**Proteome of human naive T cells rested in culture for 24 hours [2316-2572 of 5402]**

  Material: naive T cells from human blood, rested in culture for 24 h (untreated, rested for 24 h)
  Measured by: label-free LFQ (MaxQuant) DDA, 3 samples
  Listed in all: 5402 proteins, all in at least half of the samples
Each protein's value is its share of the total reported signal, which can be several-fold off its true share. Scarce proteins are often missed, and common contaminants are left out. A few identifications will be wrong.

Rank	Gene	Protein name	Abundance (ppm)	Found in
2316	CDK7	Cyclin-dependent kinase 7	32	3/3
2317	CNPY3	Protein canopy homolog 3	32	3/3
2318	HEXB	Beta-hexosaminidase subunit beta	32	3/3
2319	RFC4	Replication factor C subunit 4	32	3/3
2320	PTP4A2	Protein tyrosine phosphatase type IVA 2	32	3/3
2321	PAG1	Phosphoprotein associated with glycosphingolipid-enriched microdomains 1	32	3/3
2322	RRS1	Ribosome biogenesis regulatory protein homolog	32	3/3
2323	GLB1	Beta-galactosidase	32	3/3
2324	LACTB	Serine beta-lactamase-like protein LACTB, mitochondrial	32	3/3
2325	KDM1A	Lysine-specific histone demethylase 1A	32	3/3
2326	XPO5	Exportin-5	31	3/3
2327	ACOT9	Acyl-coenzyme A thioesterase 9, mitochondrial	31	3/3
2328	POLR2C	DNA-directed RNA polymerase II subunit RPB3	31	3/3
2329	FKBP15	FK506-binding protein 15	31	3/3
2330	METTL3	N(6)-adenosine-methyltransferase catalytic subunit METTL3	31	3/3
2331	GAPVD1	GTPase-activating protein and VPS9 domain-containing protein 1	31	3/3
2332	NFYC	Nuclear transcription factor Y subunit gamma	31	3/3
2333	STRBP	Spermatid perinuclear RNA-binding protein	31	3/3
2334	DDX31	ATP-dependent DNA helicase DDX31	31	3/3
2335	RAB35	Ras-related protein Rab-35	31	3/3
2336	BTN3A3	Butyrophilin subfamily 3 member A3	31	3/3
2337	HSD17B4	Peroxisomal multifunctional enzyme type 2	31	3/3
2338	NDUFB11	NADH dehydrogenase [ubiquinone] 1 beta subcomplex subunit 11, mitochondrial	31	3/3
2339	ATP6V1H	V-type proton ATPase subunit H	31	3/3
2340	GBF1	Golgi-specific brefeldin A-resistance guanine nucleotide exchange factor 1	31	3/3
2341	STT3A	Dolichyl-diphosphooligosaccharide--protein glycosyltransferase subunit STT3A	31	3/3
2342	ACAA1	3-ketoacyl-CoA thiolase, peroxisomal	31	3/3
2343	LRWD1	Leucine-rich repeat and WD repeat-containing protein 1	31	3/3
2344	ADAM10	Disintegrin and metalloproteinase domain-containing protein 10	31	3/3
2345	FTSJ3	pre-rRNA 2'-O-ribose RNA methyltransferase FTSJ3	31	3/3
2346	MAN2C1	Alpha-mannosidase 2C1	31	3/3
2347	CMPK2	UMP-CMP kinase 2, mitochondrial	31	3/3
2348	COPS8	COP9 signalosome complex subunit 8	31	3/3
2349	GCLC	Glutamate--cysteine ligase catalytic subunit	31	3/3
2350	KRI1	Protein KRI1 homolog	31	3/3
2351	RPS6KA1	Ribosomal protein S6 kinase alpha-1	31	3/3
2352	POLR2I	DNA-directed RNA polymerase II subunit RPB9	31	3/3
2353	RIOX2	Ribosomal oxygenase 2	31	3/3
2354	ARL6IP4	ADP-ribosylation factor-like protein 6-interacting protein 4	31	3/3
2355	C11orf54	Ester hydrolase C11orf54	31	3/3
2356	PDK1	[Pyruvate dehydrogenase (acetyl-transferring)] kinase isozyme 1, mitochondrial	31	3/3
2357	DENND4C	DENN domain-containing protein 4C	31	3/3
2358	SNX5	Sorting nexin-5	31	3/3
2359	UTP14A	U3 small nucleolar RNA-associated protein 14 homolog A	31	3/3
2360	BRD3	Bromodomain-containing protein 3	31	3/3
2361	KBTBD11	Kelch repeat and BTB domain-containing protein 11	31	3/3
2362	PNKP	Bifunctional polynucleotide phosphatase/kinase	31	3/3
2363	SERPINB8	Serpin B8	30	3/3
2364	MARK2	Serine/threonine-protein kinase MARK2	30	3/3
2365	JPT1	Jupiter microtubule associated homolog 1	30	3/3
2366	UROD	Uroporphyrinogen decarboxylase	30	3/3
2367	SRPRB	Signal recognition particle receptor subunit beta	30	3/3
2368	KAT8	Histone acetyltransferase KAT8	30	3/3
2369	LEMD2	LEM domain-containing protein 2	30	3/3
2370	IKZF3	Zinc finger protein Aiolos	30	3/3
2371	CUTA	Protein CutA	30	3/3
2372	TFIP11	Tuftelin-interacting protein 11	30	3/3
2373	ZC3H12D	Probable ribonuclease ZC3H12D	30	3/3
2374	RBM27	RNA-binding protein 27	30	3/3
2375	TLE3	Transducin-like enhancer protein 3	30	3/3
2376	MAVS	Mitochondrial antiviral-signaling protein	30	3/3
2377	HEBP1	Heme-binding protein 1	30	3/3
2378	VPS33A	Vacuolar protein sorting-associated protein 33A	30	3/3
2379	ZC3H14	Zinc finger CCCH domain-containing protein 14	30	3/3
2380	KPNA1	Importin subunit alpha-5	30	3/3
2381	PIN4	Peptidyl-prolyl cis-trans isomerase NIMA-interacting 4	30	3/3
2382	IFI35	Interferon-induced 35 kDa protein	30	3/3
2383	IBA57	Iron-sulfur cluster assembly factor IBA57, mitochondrial	30	3/3
2384	TIMM50	Mitochondrial import inner membrane translocase subunit TIM50	30	3/3
2385	HACD3	Very-long-chain (3R)-3-hydroxyacyl-CoA dehydratase 3	30	3/3
2386	STK39	STE20/SPS1-related proline-alanine-rich protein kinase	30	3/3
2387	UBASH3B	Ubiquitin-associated and SH3 domain-containing protein B	30	3/3
2388	CARD8	Caspase recruitment domain-containing protein 8	30	3/3
2389	IGHG4	Immunoglobulin heavy constant gamma 4	30	2/3
2390	MCM3	DNA replication licensing factor MCM3	30	3/3
2391	NOL11	Nucleolar protein 11	29	3/3
2392	CENPC	Centromere protein C	29	3/3
2393	LRRC59	Leucine-rich repeat-containing protein 59	29	3/3
2394	PSME3	Proteasome activator complex subunit 3	29	3/3
2395	WDR77	Methylosome protein WDR77	29	3/3
2396	BLOC1S3	Biogenesis of lysosome-related organelles complex 1 subunit 3	29	3/3
2397	TEX10	Testis-expressed protein 10	29	3/3
2398	RBMXL1	RNA binding motif protein, X-linked-like-1	29	3/3
2399	PHF6	PHD finger protein 6	29	3/3
2400	ARAP1	Arf-GAP with Rho-GAP domain, ANK repeat and PH domain-containing protein 1	29	3/3
2401	PQBP1	Polyglutamine-binding protein 1	29	3/3
2402	AHCTF1	Protein ELYS	29	3/3
2403	TXNRD2	Thioredoxin reductase 2, mitochondrial	29	3/3
2404	RCL1	RNA 3'-terminal phosphate cyclase-like protein	29	3/3
2405	UTP15	U3 small nucleolar RNA-associated protein 15 homolog	29	3/3
2406	CEBPZ	CCAAT/enhancer-binding protein zeta	29	3/3
2407	HMCES	Abasic site processing protein HMCES	29	3/3
2408	EXOSC5	Exosome complex component RRP46	29	3/3
2409	GTF2F1	General transcription factor IIF subunit 1	29	3/3
2410	BYSL	Bystin	29	3/3
2411	DTX3L	E3 ubiquitin-protein ligase DTX3L	29	3/3
2412	DNAJC7	DnaJ homolog subfamily C member 7	29	3/3
2413	INTS5	Integrator complex subunit 5	29	3/3
2414	YTHDF2	YTH domain-containing family protein 2	29	3/3
2415	AP2S1	AP-2 complex subunit sigma	29	3/3
2416	MRPL37	Large ribosomal subunit protein mL37	29	3/3
2417	WDR75	WD repeat-containing protein 75	29	3/3
2418	VPS16	Vacuolar protein sorting-associated protein 16 homolog	29	3/3
2419	PCYOX1L	Prenylcysteine oxidase 1-like	29	3/3
2420	BOD1L1	Biorientation of chromosomes in cell division protein 1-like 1	29	3/3
2421	KPNA3	Importin subunit alpha-4	29	3/3
2422	ARGLU1	Arginine and glutamate-rich protein 1	29	3/3
2423	C2CD5	C2 domain-containing protein 5	29	3/3
2424	DDB2	DNA damage-binding protein 2	29	3/3
2425	TYMP	Thymidine phosphorylase	29	3/3
2426	WDR91	WD repeat-containing protein 91	29	3/3
2427	MCMBP	Mini-chromosome maintenance complex-binding protein	29	3/3
2428	MAP7D1	MAP7 domain-containing protein 1	29	3/3
2429	APOOL	MICOS complex subunit MIC27	29	3/3
2430	ELP1	Elongator complex protein 1	29	3/3
2431	PPID	Peptidyl-prolyl cis-trans isomerase D	29	3/3
2432	SEC61A1	Protein transport protein Sec61 subunit alpha isoform 1	28	3/3
2433	BRD2	Bromodomain-containing protein 2	28	3/3
2434	STT3B	Dolichyl-diphosphooligosaccharide--protein glycosyltransferase subunit STT3B	28	3/3
2435	CWC15	Spliceosome-associated protein CWC15 homolog	28	3/3
2436	MAGED2	Melanoma-associated antigen D2	28	3/3
2437	NELFCD	Negative elongation factor C/D	28	3/3
2438	EXOSC8	Exosome complex component RRP43	28	3/3
2439	PSAT1	Phosphoserine aminotransferase	28	3/3
2440	EDC3	Enhancer of mRNA-decapping protein 3	28	3/3
2441	DCAF7	DDB1- and CUL4-associated factor 7	28	3/3
2442	TRAT1	T-cell receptor-associated transmembrane adapter 1	28	3/3
2443	SAP30L	Histone deacetylase complex subunit SAP30L	28	3/3
2444	EIF2AK2	Interferon-induced, double-stranded RNA-activated protein kinase	28	3/3
2445	VPS52	Vacuolar protein sorting-associated protein 52 homolog	28	3/3
2446	EHD4	EH domain-containing protein 4	28	3/3
2447	CCDC124	Coiled-coil domain-containing protein 124	28	3/3
2448	NUP188	Nucleoporin NUP188	28	3/3
2449	RAB18	Ras-related protein Rab-18	28	3/3
2450	TBC1D1	TBC1 domain family member 1	28	3/3
2451	PRKAG1	5'-AMP-activated protein kinase subunit gamma-1	28	3/3
2452	PHYKPL	5-phosphohydroxy-L-lysine phospho-lyase	28	3/3
2453	EXOSC9	Exosome complex component RRP45	28	3/3
2454	TIMM10	Mitochondrial import inner membrane translocase subunit Tim10	28	3/3
2455	NDRG2	Protein NDRG2	28	3/3
2456	FYTTD1	UAP56-interacting factor	28	3/3
2457	NUBP1	Cytosolic Fe-S cluster assembly factor NUBP1	28	3/3
2458	IPO9	Importin-9	28	3/3
2459	IMPDH1	Inosine-5'-monophosphate dehydrogenase 1	28	3/3
2460	RAP1A	Ras-related protein Rap-1A	28	3/3
2461	UTP23	rRNA-processing protein UTP23 homolog	28	3/3
2462	BAG3	BAG family molecular chaperone regulator 3	28	3/3
2463	ASCC3	Activating signal cointegrator 1 complex subunit 3	28	3/3
2464	MAP2K4	Dual specificity mitogen-activated protein kinase kinase 4	28	3/3
2465	ZNF384	Zinc finger protein 384	28	3/3
2466	MYCBP	c-Myc-binding protein	28	3/3
2467	GATD1	Glutamine amidotransferase-like class 1 domain-containing protein 1	28	3/3
2468	POLR1C	DNA-directed RNA polymerases I and III subunit RPAC1	28	3/3
2469	MRPS30	Large ribosomal subunit protein mL65	28	3/3
2470	EXOC4	Exocyst complex component 4	28	3/3
2471	DGLUCY	D-glutamate cyclase, mitochondrial	28	3/3
2472	SERPING1	Plasma protease C1 inhibitor	28	3/3
2473	GTF2F2	General transcription factor IIF subunit 2	28	3/3
2474	USP10	Ubiquitin carboxyl-terminal hydrolase 10	28	3/3
2475	SEC23B	Protein transport protein Sec23B	28	3/3
2476	MRPL4	Large ribosomal subunit protein uL4m	27	3/3
2477	PRAG1	Inactive tyrosine-protein kinase PRAG1	27	3/3
2478	VPS18	Vacuolar protein sorting-associated protein 18 homolog	27	3/3
2479	TRAPPC10	Trafficking protein particle complex subunit 10	27	3/3
2480	PUM3	Pumilio homolog 3	27	3/3
2481	NOC3L	Nucleolar complex protein 3 homolog	27	2/3
2482	TRAPPC4	Trafficking protein particle complex subunit 4	27	3/3
2483	FAM120B	Constitutive coactivator of peroxisome proliferator-activated receptor gamma	27	3/3
2484	APOM	Apolipoprotein M	27	2/3
2485	WTAP	Pre-mRNA-splicing regulator WTAP	27	3/3
2486	PPP4R2	Serine/threonine-protein phosphatase 4 regulatory subunit 2	27	3/3
2487	AKAP8	A-kinase anchor protein 8	27	3/3
2488	SCAMP2	Secretory carrier-associated membrane protein 2	27	3/3
2489	NOP14	Nucleolar protein 14	27	3/3
2490	ADGRE5	Adhesion G protein-coupled receptor E5	27	3/3
2491	ITGA4	Integrin alpha-4	27	3/3
2492	ASAH1	Acid ceramidase	27	3/3
2493	IDNK	Probable gluconokinase	27	3/3
2494	PPIL2	RING-type E3 ubiquitin-protein ligase PPIL2	27	3/3
2495	AGO3	Protein argonaute-3	27	3/3
2496	ZC3HC1	Zinc finger C3HC-type protein 1	27	3/3
2497	THEMIS2	Protein THEMIS2	27	3/3
2498	SEPTIN11	Septin-11	27	3/3
2499	PDHX	Pyruvate dehydrogenase protein X component, mitochondrial	27	3/3
2500	VPS51	Vacuolar protein sorting-associated protein 51 homolog	27	3/3
2501	SAP30BP	SAP30-binding protein	27	3/3
2502	IGLC2/IGLC3/IGLC6	Immunoglobulin lambda constant 2	27	2/3
2503	PHC3	Polyhomeotic-like protein 3	27	3/3
2504	LAGE3	EKC/KEOPS complex subunit LAGE3	27	3/3
2505	RFC1	Replication factor C subunit 1	27	3/3
2506	RBCK1	RanBP-type and C3HC4-type zinc finger-containing protein 1	27	3/3
2507	RSBN1	Lysine-specific demethylase 9	27	3/3
2508	SPCS1	Signal peptidase complex subunit 1	27	3/3
2509	CRTC3	CREB-regulated transcription coactivator 3	27	3/3
2510	JPT2	Jupiter microtubule associated homolog 2	27	3/3
2511	CRAT	Carnitine O-acetyltransferase	27	3/3
2512	MRPL3	Large ribosomal subunit protein uL3m	27	3/3
2513	YEATS4	YEATS domain-containing protein 4	27	3/3
2514	SUMF2	Inactive C-alpha-formylglycine-generating enzyme 2	27	2/3
2515	KDSR	3-ketodihydrosphingosine reductase	27	3/3
2516	RING1	E3 ubiquitin-protein ligase RING1	26	3/3
2517	TM9SF3	Transmembrane 9 superfamily member 3	26	3/3
2518	GPA33	Cell surface A33 antigen	26	3/3
2519	PPP2R5C	Serine/threonine-protein phosphatase 2A 56 kDa regulatory subunit gamma isoform	26	3/3
2520	GRWD1	Glutamate-rich WD repeat-containing protein 1	26	3/3
2521	VWF	von Willebrand factor	26	2/3
2522	COQ6	Ubiquinone biosynthesis monooxygenase COQ6, mitochondrial	26	3/3
2523	GSTT1	Glutathione S-transferase theta-1	26	3/3
2524	TPRKB	EKC/KEOPS complex subunit TPRKB	26	3/3
2525	ACYP1	Acylphosphatase-1	26	3/3
2526	RBM5	RNA-binding protein 5	26	3/3
2527	AKT1	RAC-alpha serine/threonine-protein kinase	26	3/3
2528	RNASEH2A	Ribonuclease H2 subunit A	26	3/3
2529	CDS2	Phosphatidate cytidylyltransferase 2	26	3/3
2530	ITSN2	Intersectin-2	26	3/3
2531	NLE1	Notchless protein homolog 1	26	3/3
2532	C11orf98	Uncharacterized protein C11orf98	26	2/3
2533	DIP2B	Disco-interacting protein 2 homolog B	26	3/3
2534	DNAJB11	DnaJ homolog subfamily B member 11	26	3/3
2535	DPP9	Dipeptidyl peptidase 9	26	3/3
2536	ATP6V1G1	V-type proton ATPase subunit G 1	26	3/3
2537	SMYD5	Protein-lysine N-trimethyltransferase SMYD5	26	3/3
2538	TMEM205	Transmembrane protein 205	26	3/3
2539	FAM162A	Protein FAM162A	26	3/3
2540	HSD17B11	Estradiol 17-beta-dehydrogenase 11	26	3/3
2541	HDLBP	Vigilin	26	3/3
2542	ADRM1	Proteasomal ubiquitin receptor ADRM1	26	3/3
2543	RNF126	E3 ubiquitin-protein ligase RNF126	26	3/3
2544	ARL3	ADP-ribosylation factor-like protein 3	26	3/3
2545	GNG5	Guanine nucleotide-binding protein G(I)/G(S)/G(O) subunit gamma-5	26	3/3
2546	CARM1	Histone-arginine methyltransferase CARM1	26	3/3
2547	LARP7	La-related protein 7	25	3/3
2548	GMFB	Glia maturation factor beta	25	3/3
2549	NAA25	N-alpha-acetyltransferase 25, NatB auxiliary subunit	25	3/3
2550	SCAF1	Splicing factor, arginine/serine-rich 19	25	3/3
2551	DMAC2L	ATP synthase subunit s, mitochondrial	25	3/3
2552	AGAP2	Arf-GAP with GTPase, ANK repeat and PH domain-containing protein 2	25	3/3
2553	WRNIP1	ATPase WRNIP1	25	3/3
2554	F5	Coagulation factor V	25	3/3
2555	RABL6	Rab-like protein 6	25	3/3
2556	MRI1	Methylthioribose-1-phosphate isomerase	25	3/3
2557	CELF1	CUGBP Elav-like family member 1	25	3/3
2558	NUP43	Nucleoporin Nup43	25	3/3
2559	LMAN1	Protein ERGIC-53	25	3/3
2560	EXOC3	Exocyst complex component 3	25	3/3
2561	SLC4A1AP	Kanadaptin	25	3/3
2562	ATP13A1	Endoplasmic reticulum transmembrane helix translocase	25	3/3
2563	C8A	Complement component C8 alpha chain	25	2/3
2564	CRYZL1	Quinone oxidoreductase-like protein 1	25	3/3
2565	PHF3	PHD finger protein 3	25	3/3
2566	EXOC2	Exocyst complex component 2	25	3/3
2567	BCL2	Apoptosis regulator Bcl-2	25	3/3
2568	CCDC47	PAT complex subunit CCDC47	25	3/3
2569	DHX36	ATP-dependent DNA/RNA helicase DHX36	25	3/3
2570	EIF2B5	Translation initiation factor eIF2B subunit epsilon	25	3/3
2571	ABCF3	ATP-binding cassette sub-family F member 3	25	3/3
2572	ALDH1B1	Aldehyde dehydrogenase X, mitochondrial	25	2/3